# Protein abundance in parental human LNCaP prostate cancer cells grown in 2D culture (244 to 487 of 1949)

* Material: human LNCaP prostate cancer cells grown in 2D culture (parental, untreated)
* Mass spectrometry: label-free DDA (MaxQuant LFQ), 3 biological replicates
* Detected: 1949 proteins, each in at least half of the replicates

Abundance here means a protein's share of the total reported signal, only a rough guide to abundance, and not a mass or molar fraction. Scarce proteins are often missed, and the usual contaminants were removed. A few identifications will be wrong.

| gene name | protein name | abundance (ppm) |
| --- | --- | --- |
| MYL12A/MYL12B/MYL9 | Myosin regulatory light chain 12A | 980 |
| PCBP1 | Poly(rC)-binding protein 1 | 980 |
| COMT | Catechol O-methyltransferase | 980 |
| HADHA | Trifunctional enzyme subunit alpha, mitochondrial | 970 |
| RPL13 | Large ribosomal subunit protein eL13 | 970 |
| GAPDH | Glyceraldehyde-3-phosphate dehydrogenase | 960 |
| IDH2 | Isocitrate dehydrogenase [NADP], mitochondrial | 960 |
| SNRPD1 | Small nuclear ribonucleoprotein Sm D1 | 960 |
| ALDH6A1 | Methylmalonate-semialdehyde/malonate-semialdehyde dehydrogenase [acylating], mitochondrial | 950 |
| PRMT1 | Protein arginine N-methyltransferase 1 | 950 |
| CCT7 | T-complex protein 1 subunit eta | 940 |
| APRT | Adenine phosphoribosyltransferase | 940 |
| CANX | Calnexin | 930 |
| RPL31 | Large ribosomal subunit protein eL31 | 920 |
| EIF3I | Eukaryotic translation initiation factor 3 subunit I | 920 |
| ATP5F1C | ATP synthase F(1) complex subunit gamma, mitochondrial | 920 |
| DBI | Acyl-CoA-binding protein | 920 |
| PSMD11 | 26S proteasome non-ATPase regulatory subunit 11 | 910 |
| SRSF3 | Serine/arginine-rich splicing factor 3 | 910 |
| RPS21 | Small ribosomal subunit protein eS21 | 900 |
| ECI1 | Enoyl-CoA delta isomerase 1, mitochondrial | 890 |
| CAND1 | Cullin-associated NEDD8-dissociated protein 1 | 890 |
| SRSF2 | Serine/arginine-rich splicing factor 2 | 890 |
| TPT1 | Translationally-controlled tumor protein | 890 |
| RPL24 | Large ribosomal subunit protein eL24 | 890 |
| VCL | Vinculin | 890 |
| PSMA1 | Proteasome subunit alpha type-1 | 880 |
| CSRP1 | Cysteine and glycine-rich protein 1 | 880 |
| CTNNA1 | Catenin alpha-1 | 880 |
| ATP5PO | ATP synthase peripheral stalk subunit OSCP, mitochondrial | 880 |
| EIF2S3/EIF2S3B | Eukaryotic translation initiation factor 2 subunit 3 | 880 |
| RAD23B | UV excision repair protein RAD23 homolog B | 880 |
| NQO1 | NAD(P)H dehydrogenase [quinone] 1 | 870 |
| LONP1 | Lon protease homolog, mitochondrial | 870 |
| IARS1 | Isoleucine--tRNA ligase, cytoplasmic | 870 |
| PSMA7 | Proteasome subunit alpha type-7 | 860 |
| ST13/ST13P5/ST13P4 | Hsc70-interacting protein | 860 |
| DARS1 | Aspartate--tRNA ligase, cytoplasmic | 860 |
| SRSF1 | Serine/arginine-rich splicing factor 1 | 860 |
| PSMA6 | Proteasome subunit alpha type-6 | 860 |
| FOLH1/FOLH1B | Glutamate carboxypeptidase 2 | 850 |
| RUVBL1 | RuvB-like 1 | 850 |
| DDX1 | ATP-dependent RNA helicase DDX1 | 850 |
| SRSF7 | Serine/arginine-rich splicing factor 7 | 840 |
| PNP | Purine nucleoside phosphorylase | 840 |
| PPP2R1A | Serine/threonine-protein phosphatase 2A 65 kDa regulatory subunit A alpha isoform | 840 |
| DDX21 | Nucleolar RNA helicase 2 | 840 |
| SSBP1 | Single-stranded DNA-binding protein, mitochondrial | 840 |
| LAP3 | Cytosol aminopeptidase | 840 |
| MACROH2A1 | Core histone macro-H2A.1 | 840 |
| FKBP3 | Peptidyl-prolyl cis-trans isomerase FKBP3 | 840 |
| ILF2 | Interleukin enhancer-binding factor 2 | 830 |
| DDX5 | Probable ATP-dependent RNA helicase DDX5 | 830 |
| RPL17 | Large ribosomal subunit protein uL22 | 830 |
| ALDOC | Fructose-bisphosphate aldolase C | 820 |
| PCNA | Proliferating cell nuclear antigen | 820 |
| MAOA | Amine oxidase [flavin-containing] A | 820 |
| PSMD2 | 26S proteasome non-ATPase regulatory subunit 2 | 820 |
| AK2 | Adenylate kinase 2, mitochondrial | 810 |
| AIFM1 | Apoptosis-inducing factor 1, mitochondrial | 810 |
| RPS5 | Small ribosomal subunit protein uS7 | 810 |
| RPL27 | Large ribosomal subunit protein eL27 | 800 |
| TPR | Nucleoprotein TPR | 800 |
| CSDE1 | Cold shock domain-containing protein E1 | 790 |
| EEF1B2 | Elongation factor 1-beta | 790 |
| TAGLN2 | Transgelin-2 | 790 |
| HADHB | Trifunctional enzyme subunit beta, mitochondrial | 780 |
| GGCT | Gamma-glutamylcyclotransferase | 770 |
| FARSB | Phenylalanine--tRNA ligase beta subunit | 770 |
| COPA | Coatomer subunit alpha | 760 |
| SDHA | Succinate dehydrogenase [ubiquinone] flavoprotein subunit, mitochondrial | 750 |
| HNRNPL | Heterogeneous nuclear ribonucleoprotein L | 750 |
| PSMC4 | 26S proteasome regulatory subunit 6B | 750 |
| GSS | Glutathione synthetase | 750 |
| PSME1 | Proteasome activator complex subunit 1 | 750 |
| STRAP | Serine-threonine kinase receptor-associated protein | 750 |
| UGDH | UDP-glucose 6-dehydrogenase | 740 |
| ATP1A1 | Sodium/potassium-transporting ATPase subunit alpha-1 | 740 |
| MANF | Mesencephalic astrocyte-derived neurotrophic factor | 730 |
| NPEPPS | Puromycin-sensitive aminopeptidase | 730 |
| ALDH18A1 | Delta-1-pyrroline-5-carboxylate synthase | 730 |
| EIF3A | Eukaryotic translation initiation factor 3 subunit A | 730 |
| UBE2N/UBE2NL | Ubiquitin-conjugating enzyme E2 N | 730 |
| HMGB2 | High mobility group protein B2 | 730 |
| RBM3 | RNA-binding protein 3 | 720 |
| EIF3B | Eukaryotic translation initiation factor 3 subunit B | 720 |
| RPL11 | Large ribosomal subunit protein uL5 | 720 |
| RPL13A | Large ribosomal subunit protein uL13 | 710 |
| RBBP4 | Histone-binding protein RBBP4 | 710 |
| MYH10 | Myosin-10 | 710 |
| HNRNPH1 | Heterogeneous nuclear ribonucleoprotein H | 710 |
| CTTN | Src substrate cortactin | 710 |
| SCP2 | Sterol carrier protein 2 | 700 |
| RPS11 | Small ribosomal subunit protein uS17 | 700 |
| ALDH9A1 | 4-trimethylaminobutyraldehyde dehydrogenase | 700 |
| ACADSB | Short/branched chain specific acyl-CoA dehydrogenase, mitochondrial | 690 |
| RPL29 | Large ribosomal subunit protein eL29 | 690 |
| COX5A | Cytochrome c oxidase subunit 5A, mitochondrial | 690 |
| PSMA3 | Proteasome subunit alpha type-3 | 690 |
| CKAP4 | Cytoskeleton-associated protein 4 | 680 |
| NANS | N-acetylneuraminate-9-phosphate synthase | 680 |
| COX4I1 | Cytochrome c oxidase subunit 4 isoform 1, mitochondrial | 680 |
| ALYREF | THO complex subunit 4 | 680 |
| RPS18 | Small ribosomal subunit protein uS13 | 680 |
| RNPEP | Aminopeptidase B | 680 |
| SGTA | Small glutamine-rich tetratricopeptide repeat-containing protein alpha | 670 |
| SUB1 | Activated RNA polymerase II transcriptional coactivator p15 | 670 |
| RUVBL2 | RuvB-like 2 | 660 |
| RPL14 | Large ribosomal subunit protein eL14 | 660 |
| OXCT1 | Succinyl-CoA:3-ketoacid coenzyme A transferase 1, mitochondrial | 660 |
| RPL28 | Large ribosomal subunit protein eL28 | 660 |
| DNAJA1 | DnaJ homolog subfamily A member 1 | 660 |
| DCXR | L-xylulose reductase | 660 |
| PLEC | Plectin | 660 |
| MAP2K1 | Dual specificity mitogen-activated protein kinase kinase 1 | 650 |
| THRAP3 | Thyroid hormone receptor-associated protein 3 | 650 |
| PCK2 | Phosphoenolpyruvate carboxykinase [GTP], mitochondrial | 650 |
| GSPT1/GSPT2 | Eukaryotic peptide chain release factor GTP-binding subunit ERF3A | 650 |
| RCN2 | Reticulocalbin-2 | 640 |
| CAP1 | Adenylyl cyclase-associated protein 1 | 640 |
| CALU | Calumenin | 640 |
| SF3B3 | Splicing factor 3B subunit 3 | 630 |
| ERP44 | Endoplasmic reticulum resident protein 44 | 630 |
| RPS26/RPS26P11 | Small ribosomal subunit protein eS26 | 630 |
| EIF3C/EIF3CL | Eukaryotic translation initiation factor 3 subunit C | 630 |
| GRHPR | Glyoxylate reductase/hydroxypyruvate reductase | 630 |
| TTLL12 | Tubulin--tyrosine ligase-like protein 12 | 620 |
| FECH | Ferrochelatase, mitochondrial | 620 |
| SEPTIN11 | Septin-11 | 620 |
| AK4 | Adenylate kinase 4, mitochondrial | 620 |
| PDCD6IP | Programmed cell death 6-interacting protein | 620 |
| KHDRBS1 | KH domain-containing, RNA-binding, signal transduction-associated protein 1 | 610 |
| COPB2 | Coatomer subunit beta' | 610 |
| LIMCH1 | LIM and calponin homology domains-containing protein 1 | 610 |
| DDX17 | Probable ATP-dependent RNA helicase DDX17 | 610 |
| EEF1D | Elongation factor 1-delta | 610 |
| ELAVL1 | ELAV-like protein 1 | 600 |
| STOML2 | Stomatin-like protein 2, mitochondrial | 600 |
| RPS28 | Small ribosomal subunit protein eS28 | 600 |
| GART | Trifunctional purine biosynthetic protein adenosine-3 | 600 |
| EIF6 | Eukaryotic translation initiation factor 6 | 590 |
| ARF1/ARF3 | ADP-ribosylation factor 1 | 590 |
| OGDH | 2-oxoglutarate dehydrogenase complex component E1 | 590 |
| VPS35 | Vacuolar protein sorting-associated protein 35 | 590 |
| APEH | Acylamino-acid-releasing enzyme | 580 |
| ATP5PF | ATP synthase peripheral stalk subunit F6, mitochondrial | 580 |
| TKT | Transketolase | 580 |
| SLC25A5 | ADP/ATP translocase 2 | 580 |
| EIF2S1 | Eukaryotic translation initiation factor 2 subunit 1 | 570 |
| ESD | S-formylglutathione hydrolase | 570 |
| SNRPD3 | Small nuclear ribonucleoprotein Sm D3 | 570 |
| GLUD1/GLUD2 | Glutamate dehydrogenase 1, mitochondrial | 570 |
| JPT2 | Jupiter microtubule associated homolog 2 | 560 |
| EIF4H | Eukaryotic translation initiation factor 4H | 560 |
| B4DLN1 | Mitochondrial dicarboxylate carrier | 560 |
| RPL34 | Large ribosomal subunit protein eL34 | 560 |
| COX17 | Cytochrome c oxidase copper chaperone | 550 |
| HSPH1 | Heat shock protein 105 kDa | 550 |
| COX6B1 | Cytochrome c oxidase subunit 6B1 | 550 |
| ACTR3 | Actin-related protein 3 | 550 |
| RPL18A | Large ribosomal subunit protein eL20 | 540 |
| GFPT1 | Glutamine--fructose-6-phosphate aminotransferase [isomerizing] 1 | 540 |
| U2AF2 | Splicing factor U2AF 65 kDa subunit | 540 |
| IGF2R | Cation-independent mannose-6-phosphate receptor | 540 |
| PSMB5 | Proteasome subunit beta type-5 | 540 |
| RPL37A | Large ribosomal subunit protein eL43 | 540 |
| RPS29 | Small ribosomal subunit protein uS14 | 540 |
| ATP5PB | ATP synthase peripheral stalk subunit b, mitochondrial | 540 |
| SF3B2 | Splicing factor 3B subunit 2 | 530 |
| FKBP1A | Peptidyl-prolyl cis-trans isomerase FKBP1A | 530 |
| GDI1 | Rab GDP dissociation inhibitor alpha | 530 |
| RRBP1 | Ribosome-binding protein 1 | 530 |
| ANK3 | Ankyrin-3 | 530 |
| DBT | Lipoamide acyltransferase component of branched-chain alpha-keto acid dehydrogenase complex, mitochondrial | 530 |
| HNRNPR | Heterogeneous nuclear ribonucleoprotein R | 530 |
| PSMC2 | 26S proteasome regulatory subunit 7 | 530 |
| TXNDC5 | Thioredoxin domain-containing protein 5 | 520 |
| COPB1 | Coatomer subunit beta | 520 |
| RPL36 | Large ribosomal subunit protein eL36 | 520 |
| SNRNP70 | U1 small nuclear ribonucleoprotein 70 kDa | 520 |
| HDLBP | Vigilin | 520 |
| KIF5B | Kinesin-1 heavy chain | 520 |
| NOP56 | Nucleolar protein 56 | 520 |
| GMPS | GMP synthase [glutamine-hydrolyzing] | 520 |
| CAPZB | F-actin-capping protein subunit beta | 520 |
| WARS1 | Tryptophan--tRNA ligase, cytoplasmic | 520 |
| SERPINB6 | Serpin B6 | 510 |
| SUCLG2 | Succinate--CoA ligase [GDP-forming] subunit beta, mitochondrial | 510 |
| HEXB | Beta-hexosaminidase subunit beta | 510 |
| UBE2L3/UBE2L5 | Ubiquitin-conjugating enzyme E2 L3 | 510 |
| SF3A1 | Splicing factor 3A subunit 1 | 500 |
| PPA2 | Inorganic pyrophosphatase 2, mitochondrial | 500 |
| CTSD | Cathepsin D | 500 |
| CMBL | Carboxymethylenebutenolidase homolog | 500 |
| PSMD13 | 26S proteasome non-ATPase regulatory subunit 13 | 500 |
| NUTF2 | Nuclear transport factor 2 | 490 |
| RPL23 | Large ribosomal subunit protein uL14 | 490 |
| RPS16 | Small ribosomal subunit protein uS9 | 490 |
| MTPN | Myotrophin | 490 |
| TIMM13 | Mitochondrial import inner membrane translocase subunit Tim13 | 490 |
| HDGF | Hepatoma-derived growth factor | 480 |
| PDHA1 | Pyruvate dehydrogenase E1 component subunit alpha, somatic form, mitochondrial | 480 |
| RBM14 | RNA-binding protein 14 | 480 |
| SLC25A11 | Mitochondrial 2-oxoglutarate/malate carrier protein | 480 |
| MARS1 | Methionine--tRNA ligase, cytoplasmic | 480 |
| ERP29 | Endoplasmic reticulum resident protein 29 | 480 |
| PSMB6 | Proteasome subunit beta type-6 | 470 |
| DSTN | Destrin | 470 |
| TLN1 | Talin-1 | 470 |
| ATP5F1D | ATP synthase F(1) complex subunit delta, mitochondrial | 470 |
| RPL35 | Large ribosomal subunit protein uL29 | 470 |
| RPS25 | Small ribosomal subunit protein eS25 | 470 |
| SFXN1 | Sideroflexin-1 | 470 |
| SF3B1 | Splicing factor 3B subunit 1 | 470 |
| CAPRIN1 | Caprin-1 | 470 |
| EIF2S2 | Eukaryotic translation initiation factor 2 subunit 2 | 470 |
| NUDT21 | Cleavage and polyadenylation specificity factor subunit 5 | 470 |
| SARS1 | Serine--tRNA ligase, cytoplasmic | 470 |
| SYNE1 | Nesprin-1 | 470 |
| PGM2 | Phosphopentomutase | 470 |
| DHX15 | ATP-dependent RNA helicase DHX15 | 470 |
| ETF1 | Eukaryotic peptide chain release factor subunit 1 | 470 |
| PNPO | Pyridoxine-5'-phosphate oxidase | 470 |
| HNRNPAB | Heterogeneous nuclear ribonucleoprotein A/B | 460 |
| ELOB | Elongin-B | 460 |
| OLA1 | Obg-like ATPase 1 | 460 |
| TFG | Protein TFG | 460 |
| BUB3 | Mitotic checkpoint protein BUB3 | 460 |
| CDK1 | Cyclin-dependent kinase 1 | 460 |
| TUBA4A | Tubulin alpha-4A chain | 460 |
| NSFL1C | NSFL1 cofactor p47 | 460 |
| GCN1 | Stalled ribosome sensor GCN1 | 460 |
| ELOC | Elongin-C | 460 |
| TBCB | Tubulin-folding cofactor B | 450 |
| RPS23 | Small ribosomal subunit protein uS12 | 450 |
| CTNND1 | Catenin delta-1 | 450 |
| ARCN1 | Coatomer subunit delta | 450 |
| RCC2 | Protein RCC2 | 450 |
| RPL9 | Large ribosomal subunit protein uL6 | 450 |
| GSTO1 | Glutathione S-transferase omega-1 | 450 |
| LARS1 | Leucine--tRNA ligase, cytoplasmic | 450 |
| LMNB2 | Lamin-B2 | 450 |
| ATP5PD | ATP synthase peripheral stalk subunit d, mitochondrial | 440 |
| SNRPA | U1 small nuclear ribonucleoprotein A | 440 |